== Blood plasma proteome of sham-operated female pigs after 36 hours of mechanical ventilation (rows 1–185 of 1114) ==

Female Yorkshire pigs aged 6–8 months had a sham laparotomy, without bowel ischemia or fecal contamination, and served as controls for a porcine model of abdominal sepsis with lung injury. They were kept on volume-controlled ventilation at 10 mL/kg tidal volume with 5 cmH2O PEEP. Plasma drawn 36 h into the experiment was passed over an antibody column that removes the 14 most abundant plasma proteins, then digested and measured by label-free data-independent mass spectrometry.

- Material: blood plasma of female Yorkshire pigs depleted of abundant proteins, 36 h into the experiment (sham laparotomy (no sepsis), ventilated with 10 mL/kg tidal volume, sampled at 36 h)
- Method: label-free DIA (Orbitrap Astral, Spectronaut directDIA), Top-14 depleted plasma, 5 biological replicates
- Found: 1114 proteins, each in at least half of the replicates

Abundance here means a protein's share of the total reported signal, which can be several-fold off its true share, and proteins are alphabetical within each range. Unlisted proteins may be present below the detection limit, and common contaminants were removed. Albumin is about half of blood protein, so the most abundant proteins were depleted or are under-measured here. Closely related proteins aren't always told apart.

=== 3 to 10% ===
- A0A8W4F6P2 (Ig-like domain-containing protein)
- ALB (Albumin) [P08835]
- FGA (Fibrinogen alpha chain) [F1RX36]
- FGB (Fibrinogen beta chain) [F1RX37]
- FGG (Fibrinogen gamma chain) [A0A5G2QUU1]
- HP (Haptoglobin) [Q8SPS7]
- ITIH4 (Inter-alpha-trypsin inhibitor heavy chain 4) [A0A5G2R7M3]
- LOC396685 (Serpin domain-containing protein) [F1SCD0]
- TF (Serotransferrin) [P09571]

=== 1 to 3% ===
- A0A8W4FC15 (Ig-like domain-containing protein)
- APOA1 (Apolipoprotein A-I) [K7GM40]
- C3 (Complement C3) [P01025]
- CP (ferroxidase) [A0A287A718]
- F1STC5 (Ig-like domain-containing protein)
- GC (Vitamin D-binding protein) [A0A287AHK1]
- HPX (Hemopexin) [P50828]
- HRG (Histidine-rich glycoprotein) [A0A481B9A6]
- IGHM (Immunoglobulin heavy constant mu) [A0A287ALC1]
- LOC100153899 (Serpin domain-containing protein) [A0A287AT48]
- LOC100156325 (Serpin domain-containing protein) [A0A287BM11]
- LOC106504545 (Serpin domain-containing protein) [F1SCC9]
- LOC106504547 (Serpin domain-containing protein) [A0A286ZYZ5]
- LOC396684 (Serpin domain-containing protein) [F1SCC7]
- ORM1 (Alpha-1-acid glycoprotein) [F1SN68]
- P01846 (Ig lambda chain C region)
- PZP (Pregnancy zone protein) [A0A287BN06]

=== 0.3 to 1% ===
- A0A075B7I5 (Ig-like domain-containing protein)
- A0A075B7I6 (Ig-like domain-containing protein)
- A0A287A3T6 (Ig-like domain-containing protein)
- A0A5G2Q7F8 (Ig-like domain-containing protein)
- A0A5G2QXT5 (Ig-like domain-containing protein)
- A0A8W4F8U6 (Ig-like domain-containing protein)
- A1BG (Alpha-1-B glycoprotein) [A0A286ZUY9]
- AHSG (Alpha-2-HS-glycoprotein) [F1SFI7]
- AMBP (Protein AMBP) [P04366]
- APOC3 (Apolipoprotein C-III) [P27917]
- APOE (Apolipoprotein E) [F1RM45]
- APOH (Beta-2-glycoprotein 1) [A0A286ZFW3]
- CFB (Complement factor B) [Q03710]
- CFH (Complement factor H) [A0A287BD18]
- F2 (Prothrombin) [Q19AZ8]
- FN1 (Fibronectin) [F1SS24]
- HBB (Hemoglobin, beta) [A0A5G2QRW3]
- ITIH2 (Inter-alpha-trypsin inhibitor heavy chain H2) [O02668]
- PLG (Plasminogen) [P06867]
- SAA3 (Serum amyloid A protein) [A0A5G2QFI9]
- SERPINA1 (Alpha-1-antitrypsin) [P50447]
- SERPINA3-2 (Alpha-1-antichymotrypsin 2) [A0A8W4FLG3]
- SERPINC1 (Antithrombin-III) [A0A480P2S5]
- SERPIND1 (Heparin cofactor 2) [A0A481BLI9]
- SERPINF2 (Serpin family F member 2) [A0A287AJI4]
- TTR (Transthyretin) [P50390]

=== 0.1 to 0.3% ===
- A0A286ZJL9 (Ig-like domain-containing protein)
- A0A287AA42 (Ig-like domain-containing protein)
- A0A287AU93 (Ig-like domain-containing protein)
- A0A287AUR4 (Ig-like domain-containing protein)
- A2M (Alpha-2-macroglobulin) [A0A5G2Q8I9]
- ADIPOQ (Adiponectin) [Q6PP07]
- AFM (Afamin) [F1RUM1]
- AGT (Angiotensinogen) [A0A287AJ51]
- APCS (Serum amyloid P-component) [O19063]
- APOB (Apolipoprotein B) [A0A287AG13]
- APOD (Apolipoprotein D) [F1SQX9]
- ApoN (Apolipoprotein F) [Q68RU1]
- C4A (Complement C4A (Rodgers blood group)) [A0A5G2QCL1]
- C4BPA (Complement component 4 binding protein alpha) [A0A287BTH4]
- C7 (Complement C7) [F1SMJ1]
- CD5L (CD5 molecule like) [F1RN76]
- CFI (Complement factor I) [A0A287AQ20]
- CLU (Clusterin) [Q29549]
- CPN2 (Carboxypeptidase N subunit 2) [I3LF89]
- CRP (C-reactive protein) [O19062]
- F10 (Coagulation factor X) [F1RN41]
- F1S9H7 (Ig-like domain-containing protein)
- F1STC2 (Ig-like domain-containing protein)
- FCN1 (Ficolin-1) [Q29042]
- GSN (Gelsolin) [P20305]
- I3L6U3 (Uncharacterized protein)
- I3LBK0 (Ig-like domain-containing protein)
- INHCA (Inhibitor of carbonic anhydrase) [Q29545]
- ITIH1 (Inter-alpha-trypsin inhibitor heavy chain H1) [Q29052]
- ITIH3 (Inter-alpha-trypsin inhibitor heavy chain H3) [A0A287AP73]
- KNG1 (Kininogen 1) [A0A480Y2E3]
- LOC100523213 (Ig-like domain-containing protein) [F1RL06]
- LOC110256000 (Amine oxidase) [A0A5G2RD43]
- LOC110259958 (Globin domain-containing protein) [F1RGX4]
- QSOX1 (Sulfhydryl oxidase) [A0A5G2QXX3]
- SAA2 (Serum amyloid A-2 protein) [P0DSO0]
- SERPINF1 (Pigment epithelium-derived factor) [Q0PM28]
- SERPING1 (Plasma protease C1 inhibitor) [F1SJW8]
- TOP1 (DNA topoisomerase I) [I3LHM3]
- VTN (Vitronectin) [I3L9F8]

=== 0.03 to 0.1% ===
- A0A075B7H9 (Ig-like domain-containing protein)
- A0A286ZSX6 (Ig-like domain-containing protein)
- A0A287ANX9 (Ig-like domain-containing protein)
- A0A287ATE3 (Ig-like domain-containing protein)
- A0A287B5G0 (Ig-like domain-containing protein)
- A0A287BMT4 (Ig-like domain-containing protein)
- A0A8W4FHY5 (Ig-like domain-containing protein)
- A0A8W4FJA1 (Ig-like domain-containing protein)
- A0A8W4FMI6 (Ig-like domain-containing protein)
- ACTC1 (Actin, alpha cardiac muscle 1) [B6VNT8]
- APOA4 (Apolipoprotein A-IV) [A0A287BM29]
- APOM (Apolipoprotein M) [Q2LE37]
- AZGP1 (Alpha-2-glycoprotein 1, zinc-binding) [A0A287BJ64]
- C1R (complement subcomponent C1r) [A0A480RJC3]
- C1S (Complement C1s subcomponent) [Q69DK8]
- C2 (Complement C2) [A0A5G2QWF5]
- C4BPB (Complement component 4 binding protein beta) [A0A287AL92]
- C5 (Complement C5) [A0A287AIM8]
- C6 (Complement component C6) [A0A5G2R8T9]
- C8A (Complement C8 alpha chain) [F1S788]
- C8B (Complement component C8 beta chain) [A0A287AT36]
- C8G (Complement C8 gamma chain) [A0A287AFQ4]
- C9 (Complement component C9) [A0A8W4F8A6]
- CD14 (Monocyte differentiation antigen CD14) [A2SW51]
- CLEC3B (C-type lectin domain family 3 member B) [F1SRC8]
- CPB2 (Carboxypeptidase B2) [F1RK01]
- CTNNA1 (Catenin alpha-1) [A0A8D1G1G9]
- ECM1 (Extracellular matrix protein 1) [A0A287BHL7]
- F12 (Coagulation factor XII) [A0A287AX98]
- F13B (Coagulation factor XIII B chain) [A0A5G2QC96]
- F9 (Coagulation factor IX) [F1RQ75]
- FBLN1 (Fibulin-1) [F1SM61]
- FCN2 (Ficolin (collagen/fibrinogen domain containing lectin) 2 (hucolin)) [A0A8W4FNY0]
- FETUB (Fetuin B) [F1SFI6]
- GPX3 (glutathione peroxidase) [A0A287AIJ3]
- HGFAC (HGF activator) [A0A286ZMW3]
- JCHAIN (Joining chain of multimeric IgA and IgM) [A0A8D1B184]
- KLKB1 (Kallikrein B1) [A0A8D1M4K5]
- LOC100517145 (Complement C3) [F1S3H9]
- LOC110258309 (Uncharacterized protein) [A0A8D1APX5]
- LUM (Lumican) [F1SQ09]
- MGAM (Maltase-glucoamylase) [A0A287A042]
- NCKAP5 (NCK associated protein 5) [A0A8W4FKN0]
- PKM (Pyruvate kinase) [A0A286ZI36]
- PON1 (Paraoxonase) [A0A287AWR7]
- PROC (Vitamin K-dependent protein C) [A0A5G2RIA8]
- PROS1 (Vitamin K-dependent protein S) [A0A287A6Q0]
- RBP4 (Retinol-binding protein 4) [P27485]
- SAA4 (Serum amyloid A-4 protein) [P0DSN9]
- SERPINA7 (Thyroxine-binding globulin) [F1RXM6]

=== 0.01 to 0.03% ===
- A0A287BLH9 (Ig-like domain-containing protein)
- A0A287BS91 (Globin domain-containing protein)
- A0A8W4F6L3 (Ig-like domain-containing protein)
- ALDOA (Fructose-bisphosphate aldolase) [A0A287BFY0]
- AMY2 (Alpha-amylase) [F1S574]
- ARHGAP28 (Rho GTPase activating protein 28) [I3LE57]
- BTD (Biotinidase) [F1RS82]
- C1QA (Complement C1q subcomponent subunit A) [Q69DL0]
- C1QB (Complement C1q B chain) [A0A4X1W0H9]
- CFP (Complement factor properdin) [A0A5G2QHH9]
- CKM (Creatine kinase M-type) [Q5XLD3]
- CPN1 (Carboxypeptidase N catalytic chain) [F1S8V7]
- CRISP3 (Cysteine rich secretory protein 3) [I3LVL5]
- CSNK2A1 (Casein kinase II subunit alpha) [A0A4X1SPI6]
- F13A1 (Coagulation factor XIII A chain) [K7GQL2]
- F1STC3 (Ig-like domain-containing protein)
- FGL1 (Fibrinogen like 1) [A0A287BKJ2]
- GOLM1 (Golgi membrane protein 1) [F1S4I1]
- GPLD1 (Phosphatidylinositol-glycan-specific phospholipase D) [F1RUE4]
- HABP2 (Hyaluronan binding protein 2) [A0A5G2R840]
- IGFALS (Acid-labile subunit) [Q1KS52]
- IL1RAP (Interleukin 1 receptor accessory protein) [A0A287B9B9]
- LBP (Lipopolysaccharide-binding protein) [A0A287B5Y6]
- LCAT (Phosphatidylcholine-sterol acyltransferase) [A0A4X1UGY3]
- LGALS3BP (Galectin-3-binding protein) [A0A5G2RLP2]
- LOC100520832 (C-type lectin domain-containing protein) [K7GSX9]
- LOC102166306 (Alpha-fetoprotein isoform 1) [A0A287BP58]
- LOC110258310 (C1q domain-containing protein) [A0A286ZQJ9]
- LOC110258312 (Complement C1q and tumor necrosis factor-related protein 9A) [A0A287AFE3]
- MBL1 (Mannose-binding protein A) [Q5U9S1]
- NCAM1 (Neural cell adhesion molecule 1) [K7GPB6]
- PF4 (Platelet factor 4) [P30034]
- PGAM2 (Phosphoglycerate mutase) [B5KJG2]
- PGLYRP2 (N-acetylmuramoyl-L-alanine amidase) [Q866Y3]
- PRG4 (Proteoglycan 4) [A0A4X1TT69]
- SERPINA5 (Plasma serine protease inhibitor preproprotein) [A0A4X1SGC6]
- Serpina6 (Corticosteroid-binding globulin) [Q9GK37]
- SPP2 (Secreted phosphoprotein 24) [Q711S8]
- TENM1 (Teneurin transmembrane protein 1) [A0A5G2R613]
- TGFBI (Transforming growth factor-beta-induced protein ig-h3) [F1RHA7]
- VCL (Vinculin) [P26234]
- VNN3 (Pantetheinase) [F1S3Q8]
- VWF (von Willebrand factor) [F1SL22]

Albumin, haptoglobin, fibrinogen chains, immunoglobulins and several serpins still head the list despite depletion, likely because the column's antibodies are raised against human proteins and capture their pig counterparts less completely. Acute-phase and transport proteins such as hemopexin, complement C3, vitamin D-binding protein and pregnancy zone protein follow closely, as expected for plasma. Values are each protein's share of the summed protein signal, not absolute amounts.